# Mus musculus Mindy1 – Ubiquitin carboxyl-terminal hydrolase MINDY-1 [Q76LS9]

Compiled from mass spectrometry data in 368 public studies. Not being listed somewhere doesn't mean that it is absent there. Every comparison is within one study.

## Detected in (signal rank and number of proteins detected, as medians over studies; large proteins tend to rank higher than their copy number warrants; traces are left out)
mast cells  #770 of 6600 (1 study)
midbrain  #780 of 5100 (1 study)
MII oocytes  #1100 of 5200 (3 studies, 1000 to 1200)
late 2-cell embryo  #1200 of 5200 (2 studies, 970 to 1400)
late 1-cell embryo  #1200 of 5200 (2 studies, 1100 to 1300)
BV-2 cells  #1400 of 6000 (5 studies, 770 to 1800)
peritoneal macrophages  #1600 of 6800 (1 study)
4-cell embryo  #1200 of 3600 (2 studies, 1100 to 1200)
peritoneal mast cells  #1300 of 4700 (1 study)
IMG microglial cells  #1700 of 7700 (2 studies, 1700 to 1800)
oocytes  #1200 of 3600 (2 studies)
hepatoma cells  #1900 of 8600 (1 study)
brain endothelial cells  #1300 of 4300 (5 studies, 740 to 2900)
macrophages  #1500 of 5500 (2 studies, 1100 to 1900)
gonadal adipose tissue  #1700 of 6400 (1 study)
peritoneal exudate cells  #1500 of 4700 (1 study)
gonadal white adipocytes  #1900 of 7600 (1 study)
Hoxb8-derived macrophages  #1500 of 5100 (2 studies, 1400 to 1700)
cerebellum  #1700 of 6000 (7 studies, 1300 to 3700)
bone marrow-derived macrophages (Mus musculus with Mycobacterium avium)  #1000 of 2100 (1 study)
8-cell embryo  #1400 of 3900 (2 studies, 1300 to 1600)
1-cell embryo  #1100 of 2500 (1 study)
pancreas  #2000 of 7400 (2 studies, 1400 to 2600)
bone marrow-derived macrophages  #1600 of 4300 (12 studies, middle half 1200 to 2500)
kidney tubules  #1800 of 6100 (2 studies, 1700 to 2000)
2-cell embryo  #1100 of 2200 (1 study)
stomach  #2200 of 7700 (3 studies, 1800 to 4100)
glomerular endothelial cells  #1600 of 4000 (1 study)
lung adenocarcinoma cells  #1900 of 5500 (1 study)
AML12 cells  #1700 of 4100 (3 studies, 1700 to 2700)
kidney  #2000 of 5800 (20 studies, middle half 1600 to 2500)
kidney glomerulus  #2600 of 8800 (1 study)
kidney cortex  #1100 of 1700 (2 studies)
blastocyst  #1800 of 4400 (3 studies, 1400 to 2700)
lung neutrophils  #1800 of 4200 (1 study)
oocytes and preimplantation embryos  #1400 of 2600 (1 study)
subcutaneous white adipose tissue  #2200 of 6100 (3 studies, 2000 to 3000)
Paneth cells (Mus musculus with Salmonella enterica)  #1900 of 4600 (1 study)
prostate  #1500 of 3100 (2 studies, 1500 to 1600)
CT26 cells  #1300 of 2100 (1 study)
immortalized bone marrow-derived macrophages  #1900 of 4400 (3 studies, 1600 to 2700)
iKras PDAC cells  #2000 of 5100 (1 study)
MIN6 cells  #2600 of 8300 (1 study)
Hepa 1-6 cells  #2500 of 7800 (1 study)
morula  #1900 of 4300 (2 studies, 1800 to 2000)
intestinal epithelial cells  #2500 of 7300 (1 study)
liver sinusoidal endothelial cells  #2300 of 6500 (1 study)
liver  #2100 of 5100 (73 studies, middle half 1800 to 2500)
Paneth cells  #2000 of 4600 (1 study)
large intestine  #2500 of 7300 (1 study)
visceral adipose tissue  #2400 of 6300 (2 studies, 1800 to 2900)
induced regulatory T cells  #1800 of 3800 (1 study)
immortalized macrophages  #2100 of 4900 (1 study)
colon  #2700 of 7500 (5 studies, 1900 to 3100)
epididymal white adipose tissue  #2400 of 6200 (3 studies, 2100 to 3200)
hypothalamus  #2600 of 7100 (2 studies, 2400 to 2800)
pluripotent stem cells  #2600 of 7000 (1 study)
hepatocytes  #2300 of 5300 (4 studies, 1500 to 5200)
cortex  #2600 of 6700 (1 study)
glomeruli  #3100 of 9700 (1 study)
peripheral nerve  #1700 of 2900 (1 study)
subcutaneous adipose tissue  #2500 of 6200 (2 studies, 1800 to 3300)
colon epithelial cells  #2700 of 6800 (3 studies, 2600 to 2900)
lung  #2500 of 6000 (16 studies, middle half 2200 to 3100)
pancreatic cancer cells  #2800 of 7100 (1 study)
paw skin  #2700 of 6900 (2 studies, 2500 to 2900)
gastric epithelial cells  #2200 of 4400 (1 study)
full-grown oocytes  #1900 of 3200 (2 studies, 1000 to 2700)
Ba/F3 cells  #2500 of 5700 (1 study)
colon epithelium (Mus musculus with Citrobacter rodentium)  #2600 of 6300 (1 study)
astrocytes  #2700 of 6800 (2 studies, 2000 to 3500)
pericytes  #2400 of 5000 (1 study)
corpus callosum  #2400 of 5100 (2 studies, 1800 to 3000)
frontal cortex  #2200 of 4200 (1 study)
liver endothelial cells  #2200 of 4100 (1 study)
primary hepatocytes  #2400 of 4900 (2 studies, 2000 to 2800)
sciatic nerve  #2900 of 7000 (3 studies, 2800 to 3200)
bone marrow-derived dendritic cells  #2000 of 3200 (1 study)
saliva  #1900 of 2700 (1 study)
synovial fluid cells  #2000 of 3100 (1 study)
proximal colon  #2800 of 5900 (1 study)
splenic red pulp macrophages  #2900 of 6400 (1 study)
spinal cord stem cell cultures  #3200 of 7700 (1 study)
forebrain  #3200 of 7600 (1 study)
RAW264.7 cells  #2500 of 4500 (2 studies, 1900 to 3000)
muscle-tendon junction  #2200 of 3400 (1 study)
distal colon  #2900 of 6000 (1 study)
testis  #3200 of 7200 (5 studies, 1100 to 5400)
pancreatic epithelial cells  #2800 of 5400 (1 study)
submandibular gland  #2300 of 3600 (1 study)
dorsal root ganglion  #3600 of 8800 (2 studies, 3300 to 3800)
hematopoietic progenitor cells  #3100 of 6600 (1 study)
brain  #3000 of 6300 (20 studies, middle half 2700 to 4000)
preosteoclasts  #2900 of 5600 (1 study)
pancreatic cancer organoids  #2800 of 5100 (1 study)
sublingual gland  #2400 of 3900 (1 study)
ovary  #3200 of 6900 (2 studies, 2700 to 3700)
reprogrammed hepatocytes  #2400 of 3800 (1 study)
adipose tissue  #3200 of 6500 (1 study)
retina  #3400 of 7300 (3 studies, 2800 to 3900)
bone marrow  #3500 of 7600 (2 studies, 2600 to 4300)
skeletal muscle  #2500 of 3800 (4 studies, 2000 to 2600)
spinal cord  #2400 of 3500 (3 studies, 1400 to 2400)
muscle  #2400 of 3500 (1 study)
striatum  #3100 of 5700 (5 studies, 800 to 5200)
thalamus  #3900 of 8800 (1 study)
J774A.1 cells  #3200 of 5900 (1 study)
pancreatic islets  #3600 of 7200 (4 studies, 2400 to 4900)
Hoxb8-derived neutrophils  #2600 of 3900 (1 study)
microglia  #3300 of 6100 (4 studies, 1500 to 3800)
blood basophils  #2600 of 3700 (1 study)
brown adipose tissue  #3300 of 6000 (4 studies, 1100 to 3400)
embryonic stem cells  #3200 of 5600 (13 studies, middle half 3000 to 3800)
NIH-3T3 cells  #3300 of 5800 (2 studies, 2900 to 3600)
soleus muscle  #3000 of 4900 (4 studies, 2600 to 3300)
spleen  #3900 of 8200 (6 studies, 2000 to 5300)
bone marrow neutrophils  #2800 of 4100 (2 studies, 2700 to 2800)
glomerulus  #3100 of 5100 (2 studies, 2600 to 3600)
ileum  #3400 of 6100 (1 study)
spinal cord macrophages  #4000 of 8400 (1 study)
gastrocnemius muscle  #3000 of 4700 (2 studies, 2800 to 3200)
heart  #3300 of 5500 (5 studies, 2300 to 4400)
heart left ventricle  #3200 of 5100 (2 studies, 2900 to 3500)
podocytes  #3900 of 7400 (1 study)
C2C12 cells  #3500 of 6100 (2 studies, 3100 to 3900)
hippocampus  #3600 of 6200 (12 studies, middle half 3300 to 4000)
cancer-associated fibroblasts  #3400 of 5500 (1 study)
cecum  #2900 of 4200 (1 study)
LLC cells  #3400 of 5500 (1 study)
intestine  #4100 of 7800 (2 studies, 3400 to 4700)
neural retina  #3600 of 6200 (2 studies, 3200 to 4100)
small intestine  #3600 of 6000 (2 studies, 2500 to 4700)
lung tumor  #3300 of 5000 (2 studies, 3000 to 3500)
primary neurons  #4500 of 9200 (1 study)
cerebral cortex  #3600 of 5800 (8 studies, middle half 2600 to 4100)
muscle stem cells  #3700 of 5900 (2 studies, 2900 to 4500)
cultured microglia  #4000 of 7000 (1 study)
embryonic fibroblasts  #4100 of 7300 (8 studies, middle half 3700 to 4200)
N9 microglia  #3900 of 6300 (1 study)
MH22a cells  #4000 of 6300 (1 study)
right atrium  #3700 of 5500 (1 study)
ML-1 cells  #4300 of 7100 (1 study)
cortical neurons  #4200 of 7000 (2 studies, 3700 to 4800)
diaphragm  #4000 of 6100 (1 study)
nucleus accumbens  #3700 of 5400 (1 study)
AML cells  #3800 of 5600 (1 study)
prefrontal cortex  #4100 of 6200 (3 studies, 2600 to 4400)
CGR8 cells  #4000 of 6000 (1 study)
embryonic cerebral cortex  #4100 of 6200 (2 studies, 3700 to 4500)
embryo head  #4600 of 7400 (1 study)
cardiac outflow tract  #4300 of 6200 (1 study)
B16-F10 cells  #5100 of 7400 (1 study)
blood progenitor cells  #5600 of 8300 (1 study)

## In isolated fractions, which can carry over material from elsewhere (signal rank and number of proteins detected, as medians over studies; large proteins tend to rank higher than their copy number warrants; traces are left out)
gonadal white adipocytes, culture medium  #1600 of 6900 (1 study)
brain microvessels, microvascular fragments  #2200 of 9100 (1 study)
bone marrow, membranes  #2500 of 8900 (1 study)

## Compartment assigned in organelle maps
cytoplasm  liver

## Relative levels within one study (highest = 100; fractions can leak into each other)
glomerular endothelial cells 100, mesangial cells 32, podocytes 20
late 2-cell embryo 100, 4-cell embryo 85, late 1-cell embryo 82, MII oocytes 79, down to blastocyst 29
BV-2 cells 100, cultured microglia 7, microglia 7
cerebellum 100, hippocampus 36, cerebral cortex 35
gonadal adipose tissue 100, liver 89, kidney 84, lung 76, down to heart 18
fractions of neural stem cells: cytosol 100, whole 94, nucleus 38

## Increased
smooth muscle Srf knockout vs Cre-negative control [whole aorta of Srf-floxed mice treated with tamoxifen]: 2.2× (n=6)
4 weeks vs 1 week of age [brain of C57BL/6J mice]: 1.8× (n=9)
CD3/CD28 activation for 48 h vs non-stimulated, empty vector [primary CD4+ T cells from mice transduced with an empty vector]: 1.5× (n=4)
day 3 vs day 0 of reprogramming, wild-type [mouse embryonic fibroblasts and early iPSC colonies during reprogramming with Yamanaka factors]: 2× (n=3)
4 weeks high-fat diet then 4 weeks chow vs 8 weeks regular chow [epididymal visceral white adipose tissue of mice]: 1.7× (n=5)
Ctu1 knockout vs control, both with 50 nM rapamycin [mouse EPP2 pancreatic cancer cells with doxycycline-induced Cas9]: 1.6× (n=5)
Elp3 knockout vs control, both with 50 nM rapamycin [mouse EPP2 pancreatic cancer cells with doxycycline-induced Cas9]: 1.6× (n=5)
medium from Atg7 knockout adipocytes vs medium from wild type adipocytes, both on high-fat diet [medium conditioned for 24 h by gonadal white adipose tissue adipocytes from high-fat-diet-fed mice]: 1.6× (n=4)
day 4 neutrophils vs day 0 progenitors, control cells [neutrophils differentiated from mouse Hoxb8 cells for 4 days vs mouse Hoxb8 cell-derived progenitors, before differentiation]: 2.3× (n=3)
high-fat diet-induced obesity vs chow-fed control [inguinal white adipose tissue of adult male C57BL/6J mice]: 2× (n=5)
Foxn1 overexpression vs GFP control, both in normoxia [cultured mouse keratinocytes co-cultured with dermal fibroblasts]: 1.6×
4 weeks vs 1 week of age [kidney of C57BL/6J mice]: 2× (n=10)
4 weeks vs 1 week of age [liver of C57BL/6J mice]: 1.7× (n=10)
postnatal day 5 vs day 2 [oocytes isolated from mouse ovaries]: 7.5× (n=6)
postnatal day 10 vs day 5 [oocytes isolated from mouse ovaries]: 1.6× (n=6)
postnatal day 15 vs day 10 [oocytes isolated from mouse ovaries]: 1.8× (n=6)
NHWD870 (4 mg/kg, 3 weeks) vs untreated [testis of six-week-old male C57 mice]: 1.5× (n=3)
pathogenic Th2 (TSLP + anti-GITR) vs classical Th2 polarisation, in HDAC1 knockout cells [in vitro polarised CD4+ T cells from spleen and lymph nodes of mice]: 1.3× (n=4)

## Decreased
trametinib plus nintedanib (3 days) vs untreated [secreted proteins in concentrated culture supernatant of mouse 9091 pancreatic cancer cells]: 1.6× (n=3)
activated vs naive [primary B cells from mouse lymph nodes]: 2.5× (n=3)
LPS and IL-4 (24 h) vs naive [CD19+ B cells sorted from lymph nodes of adult C57BL/6 mice]: 1.5× (n=3)
anti-CD40 + IL-4 (40 h) vs naive [B cells purified from lymph nodes of adult C57BL/6 mice]: 2× (n=3)
anti-IgM (40 h) vs naive [B cells purified from lymph nodes of adult C57BL/6 mice]: 2.9× (n=3)
anti-IgM + anti-CD40 (40 h) vs naive [B cells purified from lymph nodes of adult C57BL/6 mice]: 3.1× (n=3)
anti-IgM + anti-CD40 + IL-4 (40 h) vs naive [B cells purified from lymph nodes of adult C57BL/6 mice]: 4.1× (n=3)
anti-IgM + IL-4 (40 h) vs naive [B cells purified from lymph nodes of adult C57BL/6 mice]: 3.1× (n=3)
blastocyst vs full-grown oocyte [blastocysts from C57BL/6J female x PWK/PhJ male mice, cultured in vitro from 8-cell embryos vs full-grown oocytes of C57BL/6J female mice]: 2.2× (n=2)
epithelial Dhps deletion vs floxed control, both infected with Citrobacter rodentium [isolated colonic epithelial cells of mice]: 4.2× (n=3)
CYLD-deficient vs wild-type, day 3 of reprogramming [mouse embryonic fibroblasts and early iPSC colonies during reprogramming with Yamanaka factors]: 1.5× (n=3)
CYLD-deficient vs wild-type, day 4 of reprogramming [mouse embryonic fibroblasts and early iPSC colonies during reprogramming with Yamanaka factors]: 2.3× (n=3)
72 h of epiblast-like cell induction vs untreated [mouse embryonic stem cells (E14TG2a) differentiated towards epiblast-like cells]: 3.1× (n=4)
serum/LIF steady state vs 2iL ground state [mouse E14Tg2a embryonic stem cells]: 1.6× (n=3)
epiblast-like stem cells (72 h) vs 2iL ground state [mouse E14Tg2a embryonic stem cells]: 2.6× (n=3)
2iL to serum/LIF for 3 days vs 2iL [mouse E14Tg2a embryonic stem cells]: 1.5× (n=3)
2iL to serum/LIF for 7 days vs 2iL [mouse E14Tg2a embryonic stem cells]: 1.8× (n=3)
72 h vs 0 h [mouse embryonic stem cell-derived gastruloids]: 2.3× (n=3)
96 h vs 0 h [mouse embryonic stem cell-derived gastruloids]: 2.2× (n=3)
120 h vs 0 h [mouse embryonic stem cell-derived gastruloids]: 2.4× (n=3)
6-AN/Cys@ZIF-8 (24 h) vs untreated [mouse Hepa1-6 hepatoma cells]: 2.4× (n=4)
LPS (6 h) vs untreated, in MARCKS knockout cells [immortalized mouse macrophages with CRISPR MARCKS knockout]: 1.8× (n=3)
unilateral ureteral obstruction vs sham operation [kidney of adult mice]: 1.7× (n=5)
Slc6a6 (TauT) knockout vs wild type [Lin-negative leukemia stem cells sorted from spleens of leukemic mice]: 2.1× (n=5)
high-fat diet vs regular chow diet, 6 months [liver of Ldlr-deficient mice]: 1.6× (n=6)
bleomycin vs saline, in Vcan heterozygous mice [lung tissue of mice]: 1.8× (n=3)
osmotic stress (sucrose 450 mosm/L, 24 h) vs control medium, both Bpgm knockdown [mouse embryonic fibroblast (MEF) cells]: 1.6× (n=5)
tirapazamine-resistant subline (kept in 5 µM tirapazamine) vs parental line [mouse MH22a hepatoma cells]: 1.4× (n=3)
4F mini-oocytes (day 21) vs in vivo fully grown oocytes [oocyte-like cells (mini-oocytes) induced in culture from mouse embryonic stem cells vs fully grown oocytes collected from ovaries of mice]: quantified only in In vivo oocytes (n=3)
morula vs 8-cell embryo [mouse oocytes and preimplantation embryos]: 1.5× (n=3)
24 h 2D culture of primary hepatocytes vs whole liver [primary hepatocytes isolated from liver of adult male C57BL/6NTac mice and 2D-cultured vs liver of adult male C57BL/6NTac mice]: 1.5× (n=8)

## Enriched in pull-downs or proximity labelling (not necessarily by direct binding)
Advillin-Cre TurboID vs Cre-negative control, both given biotin water [streptavidin pull-downs from plantar paw skin of adult mice fed biotin water]: 2.3× (n=9)

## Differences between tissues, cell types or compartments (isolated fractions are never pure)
MoVes vs small EVs [extracellular vesicles from mouse 4T1 breast cancer cells]: 2× lower (n=3)
isolated brain endothelial cells vs full brain tissue [Mus musculus]: 3× higher (n=4)
cerebellum vs frontal cortex [Mus musculus]: 2.1× higher (n=8)
distal vs proximal colon epithelium [Mus musculus]: 1.7× lower (n=4)
kidney vs brain [Mus musculus]: 1.9× higher (n=2)
kidney vs brain [Mus musculus]: 1.5× higher (n=2)
liver vs brain [Mus musculus]: 1.4× higher (n=2)
lung vs liver, ZT10 [Mus musculus nuclear extract]: 1.7× lower (n=3)
mesangial cells vs endothelial cells [Mus musculus]: 3.1× lower (n=5)
nucleus vs whole cell input [mouse neural stem cells]: 2.2× lower (n=4)
nucleus vs cytosol [mouse neural stem cells]: 2.4× lower (n=4)
sorted mast cells vs total peritoneal exudate cells [Mus musculus]: 2.1× higher (n=6)
podocytes vs endothelial cells [Mus musculus]: 5.1× lower (n=5)

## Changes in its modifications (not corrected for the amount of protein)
S103 phosphorylation (Q76LS9): BCNU and auranofin (2 h) vs untreated, both stimulated with insulin [3T3-L1 adipocytes differentiated in culture from fibroblasts]: 1.8× higher (n=4)
S103 phosphorylation (Q76LS9): insulin stimulation vs no insulin, both untreated [3T3-L1 adipocytes differentiated in culture from fibroblasts]: 12× higher (n=4)
S103 phosphorylation (Q76LS9): insulin (100 nM, 10 min) vs no insulin, in control cells [mouse 3T3-L1 adipocytes differentiated in culture]: 13× higher (n=6)
S103 phosphorylation (Q76LS9): insulin (100 nM, 10 min) vs no insulin, in chronic insulin-treated cells [mouse 3T3-L1 adipocytes differentiated in culture]: 3.3× higher (n=4)
S103 phosphorylation (Q76LS9): insulin (100 nM, 10 min) vs no insulin, in dexamethasone-treated cells [mouse 3T3-L1 adipocytes differentiated in culture]: 9.7× higher (n=4)
S103 phosphorylation (Q76LS9): insulin (100 nM, 10 min) vs no insulin, in TNF-treated cells [mouse 3T3-L1 adipocytes differentiated in culture]: 5.7× higher (n=4); this study has 5 more such comparisons
S103 phosphorylation (Q76LS9): JAK2 V617F vs wild-type JAK2, both untreated [mouse Ba/F3 pro-B cells expressing JAK2]: 2.4× higher (n=4)
S103 phosphorylation (Q76LS9): EPO vs untreated, wild-type JAK2 [mouse Ba/F3 pro-B cells expressing JAK2]: 2.7× higher (n=4)
S103 phosphorylation (Q76LS9): ruxolitinib and EPO vs EPO alone, wild-type JAK2 [mouse Ba/F3 pro-B cells expressing JAK2]: 5× lower (n=4)
S103 phosphorylation (Q76LS9): MEK inhibitor vs DMSO [mouse Ba/F3 pro-B cells expressing JAK2 V617F]: 1.7× lower (n=4)
S103 phosphorylation (Q76LS9): Ybx1 shRNA knockdown vs non-targeting shRNA [mouse Ba/F3 pro-B cells expressing JAK2 V617F]: 1.7× lower (n=4)
S103 phosphorylation (Q76LS9): quizartinib (24 h) vs untreated [mouse Ba/F3 cells expressing FLT3-ITD with the insertion in the juxtamembrane domain]: 2.6× lower (n=4)
S103 phosphorylation (Q76LS9): quizartinib (24 h) vs untreated [mouse Ba/F3 cells expressing FLT3-ITD with the insertion in the tyrosine kinase domain]: 2.3× lower (n=4)
S103 phosphorylation (Q76LS9): 5 min of epiblast-like cell induction vs untreated [mouse embryonic stem cells (E14TG2a) differentiated towards epiblast-like cells]: 8.8× higher (n=4)
S103 phosphorylation (Q76LS9): 30 min of epiblast-like cell induction vs untreated [mouse embryonic stem cells (E14TG2a) differentiated towards epiblast-like cells]: 9× higher (n=4)
S103 phosphorylation (Q76LS9): enalapril and metoprolol vs saline, in sham-operated mice [left ventricle tissue of adult mice]: 3.3× lower (n=6)
S103 phosphorylation (Q76LS9): long-acting glucagon analogue vs vehicle, chow diet [liver of mice]: 2.3× lower (n=4)
S103 phosphorylation (Q76LS9): long-acting glucagon analogue vs vehicle, wild type on high-fat diet [liver of mice]: 2.5× lower (n=4)
S382 phosphorylation (Q76LS9): MEK inhibitor vs DMSO [mouse Ba/F3 pro-B cells expressing JAK2 V617F]: 2.7× lower (n=4)
S440 phosphorylation (Q76LS9): JAK2 V617F vs wild-type JAK2, both untreated [mouse Ba/F3 pro-B cells expressing JAK2]: 1.8× higher (n=4)
S440 phosphorylation (Q76LS9): MEK inhibitor vs DMSO [mouse Ba/F3 pro-B cells expressing JAK2 V617F]: 1.9× higher (n=4)
S440 phosphorylation (Q76LS9): long-acting glucagon analogue vs vehicle, chow diet [liver of mice]: 1.9× lower (n=4)
S440 phosphorylation (Q76LS9): low dose SKF vs vehicle [striatum of mice]: 2× higher (n=4)